## Glycine max LOC100812768 (Inositol methyltransferase) [G9I8U0]

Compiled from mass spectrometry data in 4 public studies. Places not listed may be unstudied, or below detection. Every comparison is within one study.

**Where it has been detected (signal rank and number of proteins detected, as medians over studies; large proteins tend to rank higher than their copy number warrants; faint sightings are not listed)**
- root [rank 140 of 5500 (1 study)]
- leaf [rank 210 of 1900 (3 studies, 24 to 240)]
- leaf (Glycine max with Tetranychus urticae) [rank 230 of 840 (1 study)]